# Mus musculus Cdc42bpa – Serine/threonine-protein kinase MRCK alpha [Q3UU96]

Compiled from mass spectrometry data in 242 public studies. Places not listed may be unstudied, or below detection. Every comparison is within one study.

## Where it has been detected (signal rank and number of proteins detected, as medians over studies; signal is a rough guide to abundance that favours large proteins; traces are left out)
  cortical GFP-negative cells — rank 110 of 3200 (1 study)
  kidney glomerulus — rank 520 of 8800 (1 study)
  circle of Willis — rank 650 of 4000 (1 study)
  thalamus — rank 1000 of 8800 (1 study)
  glomeruli — rank 1200 of 9700 (1 study)
  cortical astrocytes — rank 1200 of 6500 (1 study)
  dentate gyrus — rank 1100 of 4700 (1 study)
  lung fibroblasts — rank 1400 of 7100 (1 study)
  thoracic aorta — rank 1500 of 7900 (1 study)
  lens fiber cells — rank 990 of 2300 (1 study)
  forebrain — rank 1800 of 7600 (1 study)
  brainstem — rank 1500 of 5000 (2 studies, 870 to 2200)
  large intestine — rank 1900 of 7300 (1 study)
  primary neurons — rank 2200 of 9200 (1 study)
  cortical neurons (Mus musculus with West Nile virus) — rank 1600 of 4800 (1 study)
  mesangial cells — rank 1400 of 3500 (1 study)
  NSC-34 cells — rank 1900 of 6300 (1 study)
  fibroblasts — rank 2200 of 7900 (1 study)
  gonadal adipose tissue — rank 1900 of 6400 (1 study)
  frontal cortex — rank 1800 of 5400 (2 studies, 1700 to 1900)
  cerebellum — rank 1800 of 5500 (9 studies, middle half 1300 to 2700)
  lung — rank 2000 of 6300 (13 studies, middle half 1900 to 3400)
  podocytes — rank 1900 of 5500 (2 studies, 1700 to 2100)
  subcutaneous white adipose tissue — rank 2000 of 6100 (1 study)
  hippocampal neurons — rank 2400 of 8000 (1 study)
  brain — rank 2000 of 5800 (33 studies, middle half 1200 to 2500)
  nucleus accumbens — rank 2000 of 5400 (1 study)
  cortico-hippocampal neurons — rank 1700 of 3800 (1 study)
  prefrontal cortex — rank 2000 of 5600 (4 studies, 1200 to 2600)
  B16-F10 cells — rank 2400 of 7400 (1 study)
  aortic root — rank 1400 of 2400 (1 study)
  olfactory bulb — rank 2000 of 5200 (2 studies)
  striatum — rank 2100 of 5700 (7 studies, 490 to 3600)
  hypothalamus — rank 2200 of 6200 (6 studies, 960 to 3000)
  dorsal root ganglion — rank 2500 of 7900 (3 studies, 1300 to 3100)
  glomerular endothelial cells — rank 1800 of 4000 (1 study)
  cerebral cortex — rank 2200 of 6300 (11 studies, middle half 1900 to 2900)
  nucleus pulposus — rank 1900 of 4300 (1 study)
  pancreatic islets — rank 2600 of 8500 (2 studies, 1800 to 3400)
  hippocampus — rank 2000 of 4800 (24 studies, middle half 1700 to 2500)
  cultured hippocampal neurons — rank 2000 of 4400 (1 study)
  Purkinje cells — rank 1500 of 2600 (1 study)
  pelvis — rank 2400 of 6100 (1 study)
  kidney tubules — rank 2400 of 6100 (2 studies, 500 to 4300)
  ventral tegmental area — rank 1800 of 3200 (1 study)
  embryo head — rank 2700 of 7400 (1 study)
  femur — rank 2600 of 6200 (1 study)
  spinal cord — rank 1900 of 3400 (4 studies, 1400 to 2300)
  astrocytes — rank 2700 of 6800 (2 studies, 2400 to 3100)
  cortical neurons — rank 2600 of 5800 (6 studies, 1400 to 4400)
  bone marrow — rank 2700 of 6200 (1 study)
  forearm bone — rank 2800 of 6400 (1 study)
  NIH-3T3 cells — rank 3000 of 6800 (3 studies, 1700 to 3300)
  sciatic nerve — rank 3000 of 6700 (4 studies, 2700 to 3300)
  MIN6 cells — rank 3300 of 8300 (1 study)
  glomerulus — rank 2600 of 5100 (4 studies, 2300 to 3900)
  liver — rank 3000 of 6500 (14 studies, middle half 2200 to 4300)
  pericytes — rank 2600 of 5000 (1 study)
  spleen — rank 3100 of 7000 (2 studies, 1600 to 4700)
  midbrain — rank 2700 of 5100 (1 study)
  kidney — rank 3200 of 7300 (6 studies, 1700 to 4000)
  retina — rank 2900 of 5900 (6 studies, 2000 to 4100)
  liver endothelial cells — rank 2400 of 4100 (1 study)
  stomach — rank 3300 of 7700 (3 studies, 1800 to 4400)
  bEnd.3 cells — rank 2800 of 5300 (2 studies, 2500 to 3100)
  mixed forebrain culture — rank 2200 of 3300 (1 study)
  skin fibroblasts — rank 2900 of 5400 (1 study)
  neural retina — rank 3100 of 6200 (2 studies, 2400 to 3800)
  aorta — rank 2700 of 4600 (2 studies, 2500 to 2900)
  brown adipose tissue — rank 3200 of 6300 (2 studies, 1700 to 4700)
  liver sinusoidal endothelial cells — rank 3200 of 6500 (1 study)
  subcutaneous adipose tissue — rank 3800 of 8700 (1 study)
  embryonic fibroblasts — rank 3400 of 6900 (12 studies, middle half 1900 to 4000)
  embryonic stem cells — rank 3300 of 6000 (4 studies, 2300 to 3600)
  spinal cord stem cell cultures — rank 3800 of 7700 (1 study)
  epididymal white adipose tissue — rank 3000 of 4800 (1 study)
  colon — rank 4100 of 8700 (2 studies, 3100 to 5000)
  tenocytes — rank 3500 of 6200 (1 study)
  diaphragm — rank 3500 of 6100 (1 study)
  heart — rank 3400 of 5900 (3 studies, 3200 to 3600)
  visceral adipose tissue — rank 4200 of 8700 (1 study)
  cortex — rank 2900 of 4200 (1 study)
  brain endothelial cells — rank 3600 of 6400 (2 studies, 3500 to 3800)
  embryonic cerebral cortex — rank 3600 of 6200 (2 studies)
  forebrain excitatory neurons — rank 3200 of 4700 (1 study)
  calvarial osteoblasts — rank 3200 of 4800 (1 study)
  heart left ventricle — rank 3300 of 5000 (1 study)
  hepatoma cells — rank 4400 of 8600 (1 study)
  N9 microglia — rank 3800 of 6300 (1 study)
  LM3 cells — rank 3600 of 5800 (1 study)
  Hepa 1-6 cells — rank 4300 of 7800 (1 study)
  iKras PDAC cells — rank 3500 of 5100 (1 study)
  LLC cells — rank 3700 of 5500 (1 study)
  muscle stem cells — rank 4200 of 6900 (1 study)
  cardiomyocytes — rank 3800 of 5800 (2 studies, 3600 to 4100)
  spermatocytes — rank 4400 of 7000 (1 study)
  pancreatic cancer cells — rank 4500 of 7100 (1 study)
  testis — rank 4900 of 8400 (3 studies, 4000 to 5900)
  ML-1 cells — rank 4700 of 7100 (1 study)
  C2C12 cells — rank 4800 of 7200 (1 study)

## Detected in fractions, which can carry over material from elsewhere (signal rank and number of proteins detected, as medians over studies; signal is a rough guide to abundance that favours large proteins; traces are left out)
  spinal cord, insoluble fraction — rank 400 of 3800 (1 study)
  brain endothelial cells, extracellular vesicles — rank 570 of 4900 (1 study)
  cerebral cortex, synaptoneurosomes — rank 1000 of 8600 (1 study)
  MC3T3-E1 cells, matrix vesicles — rank 470 of 1600 (1 study)
  brain, membranes — rank 830 of 4300 (2 studies, 580 to 1100)
  brain and spinal cord, myelin — rank 1100 of 4400 (1 study)
  hippocampus, cytosol — rank 1700 of 7800 (1 study)
  hippocampus, synaptosomes — rank 1900 of 8100 (1 study)
  cerebral cortex, synaptosomes — rank 1900 of 8100 (1 study)
  cerebral cortex, cytosol — rank 1900 of 8200 (1 study)

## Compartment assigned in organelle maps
  plasma membrane (UniProt gives cytoplasm and cell projection) — cortical neurons

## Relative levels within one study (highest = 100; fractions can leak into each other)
  brain 100, liver 53, kidney 42
  brain 100, kidney 40, liver 34
  brain 100, lung 72, stomach 46, spleen 46, down to small intestine 18
  dorsal root ganglion 100, sciatic nerve 91, dorsal spinal cord 79, paw skin 24
  fractions of neural stem cells: cytosol 100, whole 55, nucleus 29
  fractions of 4T1 cells: small extracellular vesicles 100, large extracellular vesicles 40, blebbisomes 34, motile vesicles 31, down to 2800 g pellet 24

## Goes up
  32 °C vs 37 °C, both in 350 mOsm/l medium — quiescent primary lung fibroblasts from mice, grown to confluence in culture — 1.5x (n=2)
  ERK inhibitor (24 h) vs DMSO — primary myoblasts isolated from mouse gastrocnemius muscle and expanded in culture — 6x (n=3)
  Pkp2 conditional knockout vs control — right ventricle of mice — 1.5x (n=5)
  zygotene vs leptotene spermatocytes — sorted male germ cells from mouse testis — 1.8x (n=3)

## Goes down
  CYLD-deficient vs wild-type, day 4 of reprogramming — mouse embryonic fibroblasts and early iPSC colonies during reprogramming with Yamanaka factors — 1.5x (n=3)
  day 3 vs day 0 of reprogramming, wild-type — mouse embryonic fibroblasts and early iPSC colonies during reprogramming with Yamanaka factors — 1.8x (n=3)
  day 3 vs day 0 of reprogramming, CYLD-deficient — mouse embryonic fibroblasts and early iPSC colonies during reprogramming with Yamanaka factors — 1.6x (n=3)
  30% caloric restriction vs ad libitum feeding, both with vehicle — kidney of adult male C57Bl6 mice — quantified only in ad libitum (n=5)
  day 21 vs day 7 of osteogenic differentiation — matrix vesicles isolated from extracellular matrix of MC3T3-E1 mouse osteoblast cultures — 1.4x (n=3)
  Ndufs4 knockout vs non-targeting control — allograft tumors of mouse melanoma cells grown in C57BL/6 mice — 1.7x (n=4)
  4F mini-oocytes (day 21) vs in vivo fully grown oocytes — oocyte-like cells (mini-oocytes) induced in culture from mouse embryonic stem cells vs fully grown oocytes collected from ovaries of mice — 1.8x (n=3)
  early pachytene vs zygotene spermatocytes — sorted male germ cells from mouse testis — 3x (n=3)

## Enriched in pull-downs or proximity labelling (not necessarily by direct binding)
  R3 peptide pull-down vs A3 control peptide pull-down — pull-downs with biotinylated peptides from sciatic nerve axoplasm of mice — quantified only in R3 peptide (n=3)

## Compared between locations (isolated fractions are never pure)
  MoVes vs small EVs — extracellular vesicles from mouse 4T1 breast cancer cells — 2.7x lower (n=3)
  cerebellum vs frontal cortex — Mus musculus — 1.7x higher (n=8)
  kidney vs brain — Mus musculus — 2.4x lower (n=2)
  kidney vs brain — Mus musculus — 2.5x lower (n=2)
  liver vs brain — Mus musculus — 1.9x lower (n=2)
  liver vs brain — Mus musculus — 3x lower (n=2)
  lung vs liver, ZT7 — Mus musculus nuclear extract — 2.5x higher (n=3)
  lung vs liver, ZT10 — Mus musculus nuclear extract — 3.9x higher (n=3)
  nucleus vs cytosol — mouse neural stem cells — 3.4x lower (n=4)

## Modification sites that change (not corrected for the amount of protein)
  S1532 phosphorylation (Q3UU96): 32 °C vs 37 °C, both in 350 mOsm/l medium — quiescent primary lung fibroblasts from mice, grown to confluence in culture — 1.4x higher (n=2)
  S1532 phosphorylation (Q3UU96): day 3 vs day 1 after plating, Erk1 R84H — mouse NIH3T3 cell clones stably expressing human Erk1 — 4.4x lower (n=3)
  S1616 phosphorylation (Q3UU96): insulin (100 nM, 10 min) vs no insulin, in control cells — mouse 3T3-L1 adipocytes differentiated in culture — 6.9x higher (n=6)
  S1616 phosphorylation (Q3UU96): insulin (100 nM, 10 min) vs no insulin, in dexamethasone-treated cells — mouse 3T3-L1 adipocytes differentiated in culture — 2.6x higher (n=4)
  S1616 phosphorylation (Q3UU96): insulin (100 nM, 10 min) vs no insulin, in MPQ-treated cells — mouse 3T3-L1 adipocytes differentiated in culture — 6.7x higher (n=4)
  S1616 phosphorylation (Q3UU96): insulin (100 nM, 10 min) vs no insulin, in antimycin A-treated cells — mouse 3T3-L1 adipocytes differentiated in culture — 2.5x higher (n=4); this study has 4 more such comparisons
  S1638 phosphorylation (Q3UU96): chronic insulin vs untreated, both insulin-stimulated — mouse 3T3-L1 adipocytes differentiated in culture — 1.7x higher (n=4)
  S1638 phosphorylation (Q3UU96): antimycin A vs untreated, both insulin-stimulated — mouse 3T3-L1 adipocytes differentiated in culture — 2.5x higher (n=4)
  S1638 phosphorylation (Q3UU96): antimycin A vs untreated, both unstimulated — mouse 3T3-L1 adipocytes differentiated in culture — 2.4x higher (n=4)
  S1638 and/or S1641 phosphorylation (Q3UU96): 72 h of epiblast-like cell induction vs untreated — mouse embryonic stem cells (E14TG2a) differentiated towards epiblast-like cells — 2.5x lower (n=4)
  S1641 phosphorylation (Q3UU96): Fgfr2 lacking exon 18 vs full-length Fgfr2 — mouse NMuMG mammary epithelial cells stably expressing the indicated construct — quantified only in Fgfr2-FL (n=4)
  S1651 phosphorylation (Q3UU96): chronic insulin vs untreated, both insulin-stimulated — mouse 3T3-L1 adipocytes differentiated in culture — 4x lower (n=4)
  S1651 phosphorylation (Q3UU96): dexamethasone vs untreated, both insulin-stimulated — mouse 3T3-L1 adipocytes differentiated in culture — 8.5x lower (n=4)
  S1651 phosphorylation (Q3UU96): antimycin A vs untreated, both insulin-stimulated — mouse 3T3-L1 adipocytes differentiated in culture — 4.8x lower (n=4)
  S1656 phosphorylation (Q3UU96): dexamethasone vs untreated, both insulin-stimulated — mouse 3T3-L1 adipocytes differentiated in culture — 4.2x lower (n=4)
  S1658 phosphorylation (Q3UU96): dexamethasone vs untreated, both insulin-stimulated — mouse 3T3-L1 adipocytes differentiated in culture — 4.6x lower (n=4)
  S1658 phosphorylation (Q3UU96): dexamethasone vs untreated, both unstimulated — mouse 3T3-L1 adipocytes differentiated in culture — 6.4x lower (n=4)
  S1659 phosphorylation (Q3UU96): dexamethasone vs untreated, both insulin-stimulated — mouse 3T3-L1 adipocytes differentiated in culture — 5.9x lower (n=4)
  S1659 phosphorylation (Q3UU96): dexamethasone vs untreated, both unstimulated — mouse 3T3-L1 adipocytes differentiated in culture — 7.2x lower (n=4)
  S1680 phosphorylation (Q3UU96): 32 °C vs 37 °C, both in 350 mOsm/l medium — quiescent primary lung fibroblasts from mice, grown to confluence in culture — 1.7x higher (n=2)
  S1693 phosphorylation (Q3UU96): insulin stimulation vs no insulin, both untreated — 3T3-L1 adipocytes differentiated in culture from fibroblasts — 2.5x lower (n=4)
  S1693 phosphorylation (Q3UU96): LY2090314 (100 nM, 20 min) vs DMSO — mouse 3T3-L1 adipocytes differentiated in culture — 6.3x lower (n=4)
  S1693 phosphorylation (Q3UU96): insulin (100 nM, 10 min) vs no insulin, in control cells — mouse 3T3-L1 adipocytes differentiated in culture — 5.2x lower (n=6)
  S1697 phosphorylation (Q3UU96): insulin stimulation vs no insulin, both untreated — 3T3-L1 adipocytes differentiated in culture from fibroblasts — 1.6x lower (n=4)
  S1697 phosphorylation (Q3UU96): insulin (100 nM, 10 min) vs no insulin, in control cells — mouse 3T3-L1 adipocytes differentiated in culture — 3.2x lower (n=6)
  S1697 phosphorylation (Q3UU96): insulin (100 nM, 10 min) vs no insulin, in TNF-treated cells — mouse 3T3-L1 adipocytes differentiated in culture — 2.3x lower (n=4)
  S1697 phosphorylation (Q3UU96): TNF vs untreated, both unstimulated — mouse 3T3-L1 adipocytes differentiated in culture — 1.8x lower (n=4)
  S1697 phosphorylation (Q3UU96): HBSS starvation (1 h) vs fed DMEM, in ULK1-re-expressing cells — ULK1/ULK2 double knockout mouse embryonic fibroblasts — 1.6x higher (n=5)
  S1706 phosphorylation (Q3UU96): insulin (100 nM, 10 min) vs no insulin, in control cells — mouse 3T3-L1 adipocytes differentiated in culture — 1.7x higher (n=6)
  S1706 phosphorylation (Q3UU96): insulin (100 nM, 10 min) vs no insulin, in MPQ-treated cells — mouse 3T3-L1 adipocytes differentiated in culture — 1.6x higher (n=4)
  S1706 phosphorylation (Q3UU96): insulin (100 nM, 10 min) vs no insulin, in antimycin A-treated cells — mouse 3T3-L1 adipocytes differentiated in culture — 1.7x higher (n=4)
  S1706 phosphorylation (Q3UU96): dexamethasone vs untreated, both insulin-stimulated — mouse 3T3-L1 adipocytes differentiated in culture — 2.2x lower (n=4); this study has 3 more such comparisons
  S1708 phosphorylation (Q3UU96): chronic insulin vs untreated, both insulin-stimulated — mouse 3T3-L1 adipocytes differentiated in culture — 1.9x higher (n=4)
  S1708 phosphorylation (Q3UU96): dexamethasone vs untreated, both insulin-stimulated — mouse 3T3-L1 adipocytes differentiated in culture — 2.9x lower (n=4)
  S1708 phosphorylation (Q3UU96): dexamethasone vs untreated, both unstimulated — mouse 3T3-L1 adipocytes differentiated in culture — 2.6x lower (n=4)
  S1708 phosphorylation (Q3UU96): TNF vs untreated, both unstimulated — mouse 3T3-L1 adipocytes differentiated in culture — 1.7x lower (n=4)
  S1708 phosphorylation (Q3UU96): HBSS starvation (1 h) vs fed DMEM, in ULK1-re-expressing cells — ULK1/ULK2 double knockout mouse embryonic fibroblasts — 1.7x higher (n=5)
  S1708 phosphorylation (Q3UU96): day 3 vs day 1 after plating, Erk1 R84H — mouse NIH3T3 cell clones stably expressing human Erk1 — 2.3x higher (n=3)
  S750 phosphorylation (Q3UU96): insulin stimulation vs no insulin, both untreated — 3T3-L1 adipocytes differentiated in culture from fibroblasts — 3.2x higher (n=4)
  S750 phosphorylation (Q3UU96): pilocarpine-induced status epilepticus vs mock treatment, both 4 h after, diazepam given to both — hippocampus of adult male C57BL/6N mice — 1.4x higher (n=4)
  S750 phosphorylation (Q3UU96): pilocarpine-induced status epilepticus vs mock treatment, both 24 h after, diazepam given to both — hippocampus of adult male C57BL/6N mice — 1.3x higher (n=4)
  T1712 phosphorylation (Q3UU96): pilocarpine-induced status epilepticus vs mock treatment, both 4 h after, diazepam given to both — hippocampus of adult male C57BL/6N mice — 1.5x lower (n=4)